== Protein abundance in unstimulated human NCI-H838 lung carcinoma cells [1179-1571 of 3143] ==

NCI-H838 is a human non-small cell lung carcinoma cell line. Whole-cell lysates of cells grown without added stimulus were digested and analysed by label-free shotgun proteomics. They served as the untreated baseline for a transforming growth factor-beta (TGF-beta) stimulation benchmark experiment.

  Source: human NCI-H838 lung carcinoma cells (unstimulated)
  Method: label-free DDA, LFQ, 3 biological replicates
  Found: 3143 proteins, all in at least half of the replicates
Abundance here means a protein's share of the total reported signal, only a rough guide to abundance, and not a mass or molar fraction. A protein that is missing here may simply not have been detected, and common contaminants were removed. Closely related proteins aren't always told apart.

Gene	Accession	Description	Amount (ppm)	Seen in
MAGEA9	P43362	Melanoma-associated antigen 9	89	3/3
SORD	Q00796	Sorbitol dehydrogenase	89	3/3
YKT6	O15498	Synaptobrevin homolog YKT6	89	3/3
RBM25	P49756	RNA-binding protein 25	88	3/3
BCL2L13	Q9BXK5	Bcl-2-like protein 13	88	3/3
U2SURP	O15042	U2 snRNP-associated SURP motif-containing protein	88	3/3
IDH3B	O43837	Isocitrate dehydrogenase [NAD] subunit beta, mitochondrial	88	3/3
RAD50	Q92878	DNA repair protein RAD50	88	3/3
SYMPK	Q92797	Symplekin	88	3/3
ZC3HAV1	Q7Z2W4	Zinc finger CCCH-type antiviral protein 1	88	3/3
PRRC2C	Q9Y520	Protein PRRC2C	88	3/3
ELOB	Q15370	Elongin-B	88	3/3
CARHSP1	Q9Y2V2	Calcium-regulated heat-stable protein 1	88	3/3
HAT1	O14929	Histone acetyltransferase type B catalytic subunit	88	3/3
ESYT2	A0FGR8	Extended synaptotagmin-2	88	3/3
NCLN	Q969V3	BOS complex subunit NCLN	88	3/3
LAMB2	P55268	Laminin subunit beta-2	87	3/3
NUP153	P49790	Nuclear pore complex protein Nup153	87	3/3
CKAP5	Q14008	Cytoskeleton-associated protein 5	86	3/3
STT3B	Q8TCJ2	Dolichyl-diphosphooligosaccharide--protein glycosyltransferase subunit STT3B	86	3/3
RDH11	Q8TC12	Retinol dehydrogenase 11	86	3/3
DHX36	Q9H2U1	ATP-dependent DNA/RNA helicase DHX36	86	3/3
GNAI3	P08754	Guanine nucleotide-binding protein G(i) subunit alpha-3	86	3/3
GLO1	Q04760	Lactoylglutathione lyase	86	3/3
ALDH1B1	P30837	Aldehyde dehydrogenase X, mitochondrial	85	3/3
NCAPD2	Q15021	Condensin complex subunit 1	85	3/3
CDV3	Q9UKY7	Protein CDV3 homolog	85	3/3
SCYL1	Q96KG9	N-terminal kinase-like protein	85	3/3
FAF2	Q96CS3	FAS-associated factor 2	85	3/3
SURF4	O15260	Surfeit locus protein 4	85	3/3
PDXK	O00764	Pyridoxal kinase	85	3/3
CDC5L	Q99459	Cell division cycle 5-like protein	85	3/3
SON	P18583	Protein SON	84	3/3
COPS6	Q7L5N1	COP9 signalosome complex subunit 6	84	3/3
RBM12	Q9NTZ6	RNA-binding protein 12	84	3/3
NUCKS1	Q9H1E3	Nuclear ubiquitous casein and cyclin-dependent kinase substrate 1	84	3/3
HIBADH	P31937	3-hydroxyisobutyrate dehydrogenase, mitochondrial	84	3/3
ATXN10	Q9UBB4	Ataxin-10	84	3/3
FAM114A1	Q8IWE2	Protein NOXP20	84	3/3
SNRPB/SNRPN	P14678	Small nuclear ribonucleoprotein-associated proteins B and B'	83	3/3
SRPRB	Q9Y5M8	Signal recognition particle receptor subunit beta	83	3/3
EWSR1	Q01844	RNA-binding protein EWS	83	3/3
EIF1AX/EIF1AY	P47813	Eukaryotic translation initiation factor 1A, X-chromosomal	83	3/3
RALB	P11234	Ras-related protein Ral-B	83	3/3
ERP44	Q9BS26	Endoplasmic reticulum resident protein 44	83	3/3
CRIP1	P50238	Cysteine-rich protein 1	83	3/3
MEMO1	Q9Y316	Protein MEMO1	83	3/3
BCAP31	P51572	B-cell receptor-associated protein 31	82	3/3
NUDT21	O43809	Cleavage and polyadenylation specificity factor subunit 5	82	3/3
HNRNPH2	P55795	Heterogeneous nuclear ribonucleoprotein H2	82	3/3
CCDC91	Q7Z6B0	Coiled-coil domain-containing protein 91	82	3/3
ACADM	P11310	Medium-chain specific acyl-CoA dehydrogenase, mitochondrial	82	3/3
PPP3CA	Q08209	Protein phosphatase 3 catalytic subunit alpha	82	3/3
FKBP9	O95302	Peptidyl-prolyl cis-trans isomerase FKBP9	81	3/3
UBE2M	P61081	NEDD8-conjugating enzyme Ubc12	81	3/3
UBE2D3	P61077	Ubiquitin-conjugating enzyme E2 D3	81	3/3
ABCF3	Q9NUQ8	ATP-binding cassette sub-family F member 3	81	3/3
EIF4E	P06730	Eukaryotic translation initiation factor 4E	81	3/3
KPNA3	O00505	Importin subunit alpha-4	81	3/3
SARNP	P82979	SAP domain-containing ribonucleoprotein	81	3/3
COPS4	Q9BT78	COP9 signalosome complex subunit 4	80	3/3
PDP1	Q9P0J1	[Pyruvate dehydrogenase [acetyl-transferring]]-phosphatase 1, mitochondrial	80	3/3
NDUFA9	Q16795	NADH dehydrogenase [ubiquinone] 1 alpha subcomplex subunit 9, mitochondrial	80	3/3
SOAT1	P35610	Sterol O-acyltransferase 1	80	3/3
DPM1	O60762	Dolichol-phosphate mannosyltransferase subunit 1	80	3/3
TPD52L2	O43399	Tumor protein D54	80	3/3
PES1	O00541	Pescadillo homolog	80	3/3
GBF1	Q92538	Golgi-specific brefeldin A-resistance guanine nucleotide exchange factor 1	80	3/3
RRAS	P10301	Ras-related protein R-Ras	80	3/3
FADS2	O95864	Acyl-CoA 6-desaturase	80	3/3
GOLGB1	Q14789	Golgin subfamily B member 1	80	3/3
GMPR2	Q9P2T1	GMP reductase 2	79	3/3
LUZP1	Q86V48	Leucine zipper protein 1	79	3/3
UQCRFS1/UQCRFS1P1	P47985	Cytochrome b-c1 complex subunit Rieske, mitochondrial	79	3/3
SPAG9	O60271	C-Jun-amino-terminal kinase-interacting protein 4	79	3/3
NUP210	Q8TEM1	Nuclear pore membrane glycoprotein 210	79	3/3
SRP14	P37108	Signal recognition particle 14 kDa protein	79	3/3
PNN	Q9H307	Pinin	79	3/3
HSDL2	Q6YN16	Hydroxysteroid dehydrogenase-like protein 2	79	3/3
GLMN	Q92990	Glomulin	79	3/3
NLN	Q9BYT8	Neurolysin, mitochondrial	79	3/3
DNAAF5	Q86Y56	Dynein axonemal assembly factor 5	79	3/3
TMEM14C	Q9P0S9	Transmembrane protein 14C	79	3/3
MRE11	P49959	Double-strand break repair protein MRE11	79	3/3
RPL38	P63173	Large ribosomal subunit protein eL38	78	3/3
CAMK2D	Q13557	Calcium/calmodulin-dependent protein kinase type II subunit delta	78	3/3
AKR7A2	O43488	Aflatoxin B1 aldehyde reductase member 2	78	3/3
SNRNP40	Q96DI7	U5 small nuclear ribonucleoprotein 40 kDa protein	78	3/3
PPID	Q08752	Peptidyl-prolyl cis-trans isomerase D	78	3/3
NAT10	Q9H0A0	RNA cytidine acetyltransferase	78	3/3
CT45A2/CT45A9/CT45A8/…	Q5DJT8	Cancer/testis antigen family 45 member A2	78	3/3
SUMO1	P63165	Small ubiquitin-related modifier 1	77	3/3
CT47A1	Q5JQC4	Cancer/testis antigen 47A	77	3/3
NUCB2	P80303	Nucleobindin-2	77	3/3
ARPC5	O15511	Actin-related protein 2/3 complex subunit 5	77	3/3
CLIP1	P30622	CAP-Gly domain-containing linker protein 1	77	3/3
NIPSNAP1	Q9BPW8	Protein NipSnap homolog 1	77	3/3
ELAC2	Q9BQ52	Zinc phosphodiesterase ELAC protein 2	77	3/3
EMD	P50402	Emerin	77	3/3
GNB1	P62873	Guanine nucleotide-binding protein G(I)/G(S)/G(T) subunit beta-1	77	3/3
NUP133	Q8WUM0	Nuclear pore complex protein Nup133	77	3/3
SUN1	O94901	SUN domain-containing protein 1	77	3/3
SF3A2	Q15428	Splicing factor 3A subunit 2	77	3/3
GAPVD1	Q14C86	GTPase-activating protein and VPS9 domain-containing protein 1	76	3/3
SMU1	Q2TAY7	WD40 repeat-containing protein SMU1	76	3/3
PPP1CB	P62140	Serine/threonine-protein phosphatase PP1-beta catalytic subunit	76	3/3
KPNA2	P52292	Importin subunit alpha-1	76	3/3
PSIP1	O75475	PC4 and SFRS1-interacting protein	76	3/3
SRSF11	Q05519	Serine/arginine-rich splicing factor 11	76	3/3
CCAR1	Q8IX12	Cell division cycle and apoptosis regulator protein 1	76	3/3
EBNA1BP2	Q99848	Probable rRNA-processing protein EBP2	76	3/3
SERPINB5	P36952	Serpin B5	76	3/3
SVIL	O95425	Supervillin	76	3/3
ZFR	Q96KR1	Zinc finger RNA-binding protein	76	3/3
FKBP11	Q9NYL4	Peptidyl-prolyl cis-trans isomerase FKBP11	76	3/3
TTLL12	Q14166	Tubulin--tyrosine ligase-like protein 12	75	3/3
SNX9	Q9Y5X1	Sorting nexin-9	75	3/3
DDX27	Q96GQ7	Probable ATP-dependent RNA helicase DDX27	75	3/3
RPA2	P15927	Replication protein A 32 kDa subunit	75	3/3
PVR	P15151	Poliovirus receptor	75	3/3
HADH	Q16836	Hydroxyacyl-coenzyme A dehydrogenase, mitochondrial	75	3/3
EMC1	Q8N766	ER membrane protein complex subunit 1	75	3/3
ZNF622	Q969S3	Cytoplasmic 60S subunit biogenesis factor ZNF622	75	3/3
TOMM34	Q15785	Mitochondrial import receptor subunit TOM34	74	3/3
MCTS1	Q9ULC4	Malignant T-cell-amplified sequence 1	74	3/3
SF1	Q15637	Splicing factor 1	74	3/3
FAU	P62861	Ubiquitin-like FUBI-ribosomal protein eS30 fusion protein	74	3/3
SARS2	Q9NP81	Serine--tRNA ligase, mitochondrial	74	3/3
MAGEB2	O15479	Melanoma-associated antigen B2	74	3/3
PACSIN2	Q9UNF0	Protein kinase C and casein kinase substrate in neurons protein 2	74	3/3
NRBP1	Q9UHY1	Nuclear receptor-binding protein	74	3/3
NDUFS3	O75489	NADH dehydrogenase [ubiquinone] iron-sulfur protein 3, mitochondrial	74	3/3
RSU1	Q15404	Ras suppressor protein 1	74	3/3
PCYOX1	Q9UHG3	Prenylcysteine oxidase 1	74	3/3
DFFA	O00273	DNA fragmentation factor subunit alpha	74	3/3
MLEC	Q14165	Malectin	74	3/3
API5	Q9BZZ5	Apoptosis inhibitor 5	74	3/3
USP11	P51784	Ubiquitin carboxyl-terminal hydrolase 11	74	3/3
MPST	P25325	3-mercaptopyruvate sulfurtransferase	73	3/3
PPFIA1	Q13136	Liprin-alpha-1	73	3/3
VPS33B	Q9H267	Vacuolar protein sorting-associated protein 33B	73	3/3
SERPINB9	P50453	Serpin B9	73	3/3
RAE1	P78406	mRNA export factor RAE1	73	3/3
SART1	O43290	U4/U6.U5 tri-snRNP-associated protein 1	73	3/3
LRPAP1	P30533	Alpha-2-macroglobulin receptor-associated protein	73	3/3
COPS3	Q9UNS2	COP9 signalosome complex subunit 3	73	3/3
CYRIB	Q9NUQ9	CYFIP-related Rac1 interactor B	72	3/3
TRMT10C	Q7L0Y3	tRNA methyltransferase 10 homolog C	72	3/3
SRPRA	P08240	Signal recognition particle receptor subunit alpha	72	3/3
POLR2H	P52434	DNA-directed RNA polymerases I, II, and III subunit RPABC3	72	3/3
SRSF5	Q13243	Serine/arginine-rich splicing factor 5	72	3/3
SLK	Q9H2G2	STE20-like serine/threonine-protein kinase	71	3/3
BIN1	O00499	Myc box-dependent-interacting protein 1	71	3/3
DDX39A	O00148	ATP-dependent RNA helicase DDX39A	71	3/3
DDAH2	O95865	Putative hydrolase DDAH2	71	3/3
MGST3	O14880	Glutathione S-transferase 3, mitochondrial	71	3/3
STT3A	P46977	Dolichyl-diphosphooligosaccharide--protein glycosyltransferase subunit STT3A	71	3/3
POGLUT3	Q7Z4H8	Protein O-glucosyltransferase 3	70	3/3
EIF3K	Q9UBQ5	Eukaryotic translation initiation factor 3 subunit K	70	3/3
HNRNPUL2	Q1KMD3	Heterogeneous nuclear ribonucleoprotein U-like protein 2	70	3/3
MISP	Q8IVT2	Mitotic interactor and substrate of PLK1	70	3/3
ATAD3B	Q5T9A4	ATPase family AAA domain-containing protein 3B	70	3/3
RAB8A	P61006	Ras-related protein Rab-8A	70	3/3
U2AF1	Q01081	Splicing factor U2AF 35 kDa subunit	70	3/3
NME3	Q13232	Nucleoside diphosphate kinase 3	70	3/3
METAP2	P50579	Methionine aminopeptidase 2	69	3/3
PMM2	O15305	Phosphomannomutase 2	69	3/3
ANP32A	P39687	Acidic leucine-rich nuclear phosphoprotein 32 family member A	69	3/3
CPSF6	Q16630	Cleavage and polyadenylation specificity factor subunit 6	69	3/3
ATXN2L	Q8WWM7	Ataxin-2-like protein	69	3/3
PYCR2	Q96C36	Pyrroline-5-carboxylate reductase 2	69	3/3
LAMP1	P11279	Lysosome-associated membrane glycoprotein 1	69	3/3
CNDP2	Q96KP4	Cytosolic non-specific dipeptidase	68	3/3
ADRM1	Q16186	Proteasomal ubiquitin receptor ADRM1	68	3/3
CD109	Q6YHK3	CD109 antigen	68	3/3
COPZ1	P61923	Coatomer subunit zeta-1	68	3/3
UBE4B	O95155	Ubiquitin conjugation factor E4 B	68	3/3
AGK	Q53H12	Acylglycerol kinase, mitochondrial	68	3/3
AQR	O60306	RNA helicase aquarius	68	3/3
RAB3GAP1	Q15042	Rab3 GTPase-activating protein catalytic subunit	68	3/3
SPR	P35270	Sepiapterin reductase	68	3/3
LAMP2	P13473	Lysosome-associated membrane glycoprotein 2	68	3/3
TBRG4	Q969Z0	FAST kinase domain-containing protein 4	68	3/3
LRRFIP1	Q32MZ4	Leucine-rich repeat flightless-interacting protein 1	68	3/3
MTA2	O94776	Metastasis-associated protein MTA2	68	3/3
CPSF1	Q10570	Cleavage and polyadenylation specificity factor subunit 1	68	3/3
LETM1	O95202	Mitochondrial proton/calcium exchanger protein	68	3/3
ATP5MF	P56134	ATP synthase F(0) complex subunit f, mitochondrial	67	3/3
ADD1	P35611	Alpha-adducin	67	3/3
TMCO1	Q9UM00	Calcium load-activated calcium channel	67	3/3
HDAC2	Q92769	Histone deacetylase 2	67	3/3
HK2	P52789	Hexokinase-2	67	3/3
EIF2B1	Q14232	Translation initiation factor eIF2B subunit alpha	67	3/3
ITGB5	P18084	Integrin beta-5	67	3/3
TBL1XR1	Q9BZK7	F-box-like/WD repeat-containing protein TBL1XR1	67	3/3
PPL	O60437	Periplakin	67	3/3
BAG2	O95816	BAG family molecular chaperone regulator 2	67	3/3
PTMS	P20962	Parathymosin	67	3/3
NRDC	O43847	Nardilysin	67	3/3
CHERP	Q8IWX8	Calcium homeostasis endoplasmic reticulum protein	67	3/3
AP3M1	Q9Y2T2	AP-3 complex subunit mu-1	66	3/3
GSTM2	P28161	Glutathione S-transferase Mu 2	66	3/3
PRPS1	P60891	Ribose-phosphate pyrophosphokinase 1	66	3/3
PTPN11	Q06124	Tyrosine-protein phosphatase non-receptor type 11	66	3/3
HTATIP2	Q9BUP3	Protein HTATIP2	66	3/3
XPO7	Q9UIA9	Exportin-7	66	3/3
PRKAG1	P54619	5'-AMP-activated protein kinase subunit gamma-1	66	3/3
RPS6KA3	P51812	Ribosomal protein S6 kinase alpha-3	66	3/3
SCRIB	Q14160	Protein scribble homolog	66	3/3
GGH	Q92820	Gamma-glutamyl hydrolase	66	3/3
CDC42BPB	Q9Y5S2	Serine/threonine-protein kinase MRCK beta	66	3/3
RIC8A	Q9NPQ8	Chaperone Ric-8A	66	3/3
UBA3	Q8TBC4	NEDD8-activating enzyme E1 catalytic subunit	66	3/3
PPP1R12A	O14974	Protein phosphatase 1 regulatory subunit 12A	66	3/3
DDX23	Q9BUQ8	Probable ATP-dependent RNA helicase DDX23	66	3/3
HSD17B11	Q8NBQ5	Estradiol 17-beta-dehydrogenase 11	65	3/3
FXR2	P51116	RNA-binding protein FXR2	65	3/3
SH3GL1	Q99961	Endophilin-A2	65	3/3
AKAP12	Q02952	A-kinase anchor protein 12	65	3/3
MAGOHB	Q96A72	Protein mago nashi homolog 2	65	3/3
MSH6	P52701	DNA mismatch repair protein Msh6	65	3/3
DHCR7	Q9UBM7	7-dehydrocholesterol reductase	65	3/3
DNPEP	Q9ULA0	Aspartyl aminopeptidase	65	3/3
SCP2	P22307	Sterol carrier protein 2	65	3/3
NCOA5	Q9HCD5	Nuclear receptor coactivator 5	65	3/3
MVD	P53602	Diphosphomevalonate decarboxylase	65	3/3
CUL3	Q13618	Cullin-3	65	3/3
STXBP3	O00186	Syntaxin-binding protein 3	64	3/3
EXOSC10	Q01780	Exosome complex component 10	64	3/3
CNOT1	A5YKK6	CCR4-NOT transcription complex subunit 1	64	3/3
SLIRP	Q9GZT3	SRA stem-loop-interacting RNA-binding protein, mitochondrial	64	3/3
ITGA3	P26006	Integrin alpha-3	64	3/3
TOM1	O60784	Target of Myb1 membrane trafficking protein	64	3/3
ACBD3	Q9H3P7	Golgi resident protein GCP60	64	3/3
SLC39A14	Q15043	Metal cation symporter ZIP14	63	3/3
UBXN4	Q92575	UBX domain-containing protein 4	63	3/3
IK	Q13123	Protein Red	63	3/3
TMA7	Q9Y2S6	Translation machinery-associated protein 7	63	3/3
RER1	O15258	Protein RER1	63	3/3
MTHFD1L	Q6UB35	Monofunctional C1-tetrahydrofolate synthase, mitochondrial	63	3/3
GPS1	Q13098	COP9 signalosome complex subunit 1	62	3/3
COX5B	P10606	Cytochrome c oxidase subunit 5B, mitochondrial	62	3/3
CYC1	P08574	Cytochrome c1, heme protein, mitochondrial	62	3/3
POP1	Q99575	Ribonucleases P/MRP protein subunit POP1	62	3/3
IFI16	Q16666	Gamma-interferon-inducible protein 16	61	3/3
UBQLN1	Q9UMX0	Ubiquilin-1	61	3/3
INTS3	Q68E01	Integrator complex subunit 3	61	3/3
CLCC1	Q96S66	Chloride channel CLIC-like protein 1	61	3/3
SNX6	Q9UNH7	Sorting nexin-6	61	3/3
AIFM2	Q9BRQ8	Ferroptosis suppressor protein 1	61	3/3
GATD3	P0DPI2	Glutamine amidotransferase-like class 1 domain-containing protein 3, mitochondrial	61	3/3
PPP6R3	Q5H9R7	Serine/threonine-protein phosphatase 6 regulatory subunit 3	60	3/3
RAB21	Q9UL25	Ras-related protein Rab-21	60	3/3
PALM2AKAP2	Q9Y2D5	PALM2-AKAP2 fusion protein	60	3/3
EIF2B4	Q9UI10	Translation initiation factor eIF2B subunit delta	60	3/3
FKBP2	P26885	Peptidyl-prolyl cis-trans isomerase FKBP2	60	3/3
NAXE	Q8NCW5	NAD(P)H-hydrate epimerase	60	3/3
MAT2B	Q9NZL9	Methionine adenosyltransferase 2 subunit beta	60	3/3
PRPF31	Q8WWY3	U4/U6 small nuclear ribonucleoprotein Prp31	60	3/3
PTPA	Q15257	Serine/threonine-protein phosphatase 2A activator	60	3/3
RHOA	P61586	Transforming protein RhoA	60	3/3
MAP2K1	Q02750	Dual specificity mitogen-activated protein kinase kinase 1	59	3/3
PIK3R4	Q99570	Phosphoinositide 3-kinase regulatory subunit 4	59	3/3
C11orf54	Q9H0W9	Ester hydrolase C11orf54	59	3/3
HNRNPLL	Q8WVV9	Heterogeneous nuclear ribonucleoprotein L-like	59	3/3
SFXN3	Q9BWM7	Sideroflexin-3	59	3/3
EIF4G3	O43432	Eukaryotic translation initiation factor 4 gamma 3	59	3/3
SRRM1	Q8IYB3	Serine/arginine repetitive matrix protein 1	59	3/3
MAGT1	Q9H0U3	Dolichyl-diphosphooligosaccharide--protein glycosyltransferase subunit MAGT1	59	3/3
CRTAP	O75718	Cartilage-associated protein	59	3/3
COX20	Q5RI15	Cytochrome c oxidase assembly protein COX20, mitochondrial	59	2/3
GOLT1B	Q9Y3E0	Vesicle transport protein GOT1B	59	3/3
ATG3	Q9NT62	Ubiquitin-like-conjugating enzyme ATG3	59	3/3
DTYMK	P23919	Thymidylate kinase	59	3/3
BCCIP	Q9P287	BRCA2 and CDKN1A-interacting protein	58	3/3
DIDO1	Q9BTC0	Death-inducer obliterator 1	58	3/3
MTPN	P58546	Myotrophin	58	3/3
SQOR	Q9Y6N5	Sulfide:quinone oxidoreductase, mitochondrial	58	3/3
AP1M1	Q9BXS5	AP-1 complex subunit mu-1	58	3/3
UBE2Z	Q9H832	Ubiquitin-conjugating enzyme E2 Z	58	3/3
H1-0	P07305	Histone H1.0	58	3/3
OCIAD1	Q9NX40	OCIA domain-containing protein 1	58	3/3
PRRC1	Q96M27	Protein PRRC1	58	3/3
NMI	Q13287	N-myc-interactor	58	3/3
TUBA1A/TUBA3D/TUBA3C/…	Q71U36	Tubulin alpha-1A chain	58	3/3
PYCR1	P32322	Pyrroline-5-carboxylate reductase 1, mitochondrial	58	3/3
CPD	O75976	Carboxypeptidase D	57	3/3
AGFG1	P52594	Arf-GAP domain and FG repeat-containing protein 1	57	3/3
ERC1	Q8IUD2	ELKS/Rab6-interacting/CAST family member 1	57	3/3
UTP6	Q9NYH9	U3 small nucleolar RNA-associated protein 6 homolog	57	3/3
LACTB2	Q53H82	Endoribonuclease LACTB2	57	3/3
PELP1	Q8IZL8	Proline-, glutamic acid- and leucine-rich protein 1	57	3/3
MAPK3	P27361	Mitogen-activated protein kinase 3	57	3/3
RAB3GAP2	Q9H2M9	Rab3 GTPase-activating protein non-catalytic subunit	57	3/3
HMGB3	O15347	High mobility group protein B3	57	3/3
SLC2A3/SLC2A14	P11169	Solute carrier family 2, facilitated glucose transporter member 3	57	3/3
NIT1	Q86X76	Deaminated glutathione amidase	57	3/3
SEC24D	O94855	Protein transport protein Sec24D	57	3/3
PRKRA	O75569	Interferon-inducible double-stranded RNA-dependent protein kinase activator A	56	3/3
MAGEA10	P43363	Melanoma-associated antigen 10	56	3/3
SNTB2	Q13425	Beta-2-syntrophin	56	3/3
NSDHL	Q15738	Sterol-4-alpha-carboxylate 3-dehydrogenase, decarboxylating	56	3/3
YTHDF3	Q7Z739	YTH domain-containing family protein 3	56	3/3
CBX5	P45973	Chromobox protein homolog 5	56	3/3
ABHD14B	Q96IU4	Putative protein-lysine deacylase ABHD14B	56	3/3
ZC3HAV1L	Q96H79	Zinc finger CCCH-type antiviral protein 1-like	56	3/3
CTSL	P07711	Procathepsin L	56	3/3
ADNP	Q9H2P0	Activity-dependent neuroprotector homeobox protein	56	3/3
SLC30A7	Q8NEW0	Zinc transporter 7	56	3/3
YBX3	P16989	Y-box-binding protein 3	56	3/3
SNX3	O60493	Sorting nexin-3	56	3/3
PPP6C	O00743	Serine/threonine-protein phosphatase 6 catalytic subunit	56	3/3
NCAPG	Q9BPX3	Condensin complex subunit 3	55	3/3
IGF2BP2	Q9Y6M1	Insulin-like growth factor 2 mRNA-binding protein 2	55	3/3
ATP6V1C1	P21283	V-type proton ATPase subunit C 1	55	3/3
HEXB	P07686	Beta-hexosaminidase subunit beta	55	3/3
SKIC8	Q9GZS3	Superkiller complex protein 8	55	3/3
NDRG3	Q9UGV2	Protein NDRG3	55	3/3
LAMA5	O15230	Laminin subunit alpha-5	55	3/3
ACOT13	Q9NPJ3	Acyl-coenzyme A thioesterase 13	55	3/3
GNL1	P36915	Guanine nucleotide-binding protein-like 1	55	3/3
PRPF4	O43172	U4/U6 small nuclear ribonucleoprotein Prp4	54	3/3
EHD4	Q9H223	EH domain-containing protein 4	54	3/3
EIF3J	O75822	Eukaryotic translation initiation factor 3 subunit J	54	3/3
ATP5F1D	P30049	ATP synthase F(1) complex subunit delta, mitochondrial	54	3/3
FKBP8	Q14318	Peptidyl-prolyl cis-trans isomerase FKBP8	54	3/3
RPL36AL/RPL36A	Q969Q0	Ribosomal protein eL42-like	54	2/3
TKFC	Q3LXA3	Triokinase/FMN cyclase	54	3/3
POLR1C	O15160	DNA-directed RNA polymerases I and III subunit RPAC1	54	3/3
KRAS	P01116	GTPase KRas	54	3/3
MAP3K20	Q9NYL2	Mitogen-activated protein kinase kinase kinase 20	54	3/3
STX4	Q12846	Syntaxin-4	53	3/3
GOLGA3	Q08378	Golgin subfamily A member 3	53	3/3
UFM1	P61960	Ubiquitin-fold modifier 1	53	3/3
EPDR1	Q9UM22	Mammalian ependymin-related protein 1	53	3/3
PTGES2	Q9H7Z7	Prostaglandin E synthase 2	53	3/3
WDR18	Q9BV38	WD repeat-containing protein 18	53	3/3
HIBCH	Q6NVY1	3-hydroxyisobutyryl-CoA hydrolase, mitochondrial	53	3/3
SUCLA2	Q9P2R7	Succinate--CoA ligase [ADP-forming] subunit beta, mitochondrial	53	3/3
EBP	Q15125	3-beta-hydroxysteroid-Delta(8),Delta(7)-isomerase	53	3/3
ARL1	P40616	ADP-ribosylation factor-like protein 1	53	3/3
KIAA1217	Q5T5P2	Sickle tail protein homolog	53	3/3
HACD3	Q9P035	Very-long-chain (3R)-3-hydroxyacyl-CoA dehydratase 3	52	3/3
HEXIM1	O94992	Protein HEXIM1	52	3/3
PABPN1	Q86U42	Polyadenylate-binding protein 2	52	3/3
USP10	Q14694	Ubiquitin carboxyl-terminal hydrolase 10	52	3/3
EIF1	P41567	Eukaryotic translation initiation factor 1	52	3/3
PTCD3	Q96EY7	Small ribosomal subunit protein mS39	52	3/3
SF3B4	Q15427	Splicing factor 3B subunit 4	52	3/3
HECTD1	Q9ULT8	E3 ubiquitin-protein ligase HECTD1	52	3/3
RBMXL1	Q96E39	RNA binding motif protein, X-linked-like-1	52	3/3
PIP4K2C	Q8TBX8	Phosphatidylinositol 5-phosphate 4-kinase type-2 gamma	52	3/3
DYNLT1	P63172	Dynein light chain Tctex-type 1	51	3/3
HEATR1	Q9H583	HEAT repeat-containing protein 1	51	3/3
NT5DC1	Q5TFE4	5'-nucleotidase domain-containing protein 1	51	3/3
HMGB2	P26583	High mobility group protein B2	51	3/3
MRPL24	Q96A35	Large ribosomal subunit protein uL24m	51	3/3
UFL1	O94874	E3 UFM1-protein ligase 1	51	3/3
RAD23A	P54725	UV excision repair protein RAD23 homolog A	51	3/3
QDPR	P09417	Dihydropteridine reductase	51	3/3
PSME2	Q9UL46	Proteasome activator complex subunit 2	51	3/3
TBL2	Q9Y4P3	Transducin beta-like protein 2	51	3/3
EIF2B2	P49770	Translation initiation factor eIF2B subunit beta	51	3/3
PSME3	P61289	Proteasome activator complex subunit 3	51	3/3
NHERF1	O14745	Na(+)/H(+) exchange regulatory cofactor NHE-RF1	51	3/3
UAP1	Q16222	UDP-N-acetylhexosamine pyrophosphorylase	51	3/3
H1-4	P10412	Histone H1.4	51	2/3
TM9SF4	Q92544	Transmembrane 9 superfamily member 4	51	3/3
AFG3L2	Q9Y4W6	Mitochondrial inner membrane m-AAA protease component AFG3L2	51	3/3
MEAK7	Q6P9B6	MTOR-associated protein MEAK7	51	3/3
ADPGK	Q9BRR6	ADP-dependent glucokinase	51	3/3
POLDIP2	Q9Y2S7	Polymerase delta-interacting protein 2	51	3/3
WBP11	Q9Y2W2	WW domain-binding protein 11	51	3/3
SEPHS1	P49903	Selenide, water dikinase 1	50	3/3
OGT	O15294	UDP-N-acetylglucosamine--peptide N-acetylglucosaminyltransferase 110 kDa subunit	50	3/3
TRIP6	Q15654	Thyroid receptor-interacting protein 6	50	3/3
DNAJC7	Q99615	DnaJ homolog subfamily C member 7	50	3/3
TTC1	Q99614	Tetratricopeptide repeat protein 1	50	3/3
PARVA	Q9NVD7	Alpha-parvin	50	3/3
WASHC2A	Q641Q2	WASH complex subunit 2A	50	3/3
SCO1	O75880	Protein SCO1 homolog, mitochondrial	50	3/3
PIK3C3	Q8NEB9	Phosphatidylinositol 3-kinase catalytic subunit type 3	50	3/3
RAB5A	P20339	Ras-related protein Rab-5A	50	3/3
PDIA5	Q14554	Protein disulfide-isomerase A5	49	3/3
UBE2O	Q9C0C9	(E3-independent) E2 ubiquitin-conjugating enzyme	49	3/3
CLASP2	O75122	CLIP-associating protein 2	49	3/3
NUCB1	Q02818	Nucleobindin-1	49	3/3
COX5A	P20674	Cytochrome c oxidase subunit 5A, mitochondrial	49	3/3
FAH	P16930	Fumarylacetoacetase	49	3/3
ALDH1L2	Q3SY69	Mitochondrial 10-formyltetrahydrofolate dehydrogenase	49	3/3
KYAT3	Q6YP21	Kynurenine--oxoglutarate transaminase 3	49	3/3
TCERG1	O14776	Transcription elongation regulator 1	49	3/3
RRM1	P23921	Ribonucleoside-diphosphate reductase large subunit	49	3/3